## phoH – Phosphate starvation inducible protein in Rhizobium favelukesii

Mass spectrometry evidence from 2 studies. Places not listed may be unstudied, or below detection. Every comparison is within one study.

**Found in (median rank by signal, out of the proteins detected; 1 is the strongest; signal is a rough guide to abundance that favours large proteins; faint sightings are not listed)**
cultured cells	rank 540 of 3300 (1 study)

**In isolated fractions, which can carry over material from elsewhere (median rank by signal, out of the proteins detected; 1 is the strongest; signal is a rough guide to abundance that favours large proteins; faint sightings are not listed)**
cultured cells, membranes	rank 95 of 2800 (1 study)
cultured cells, cytosol	rank 540 of 1800 (1 study)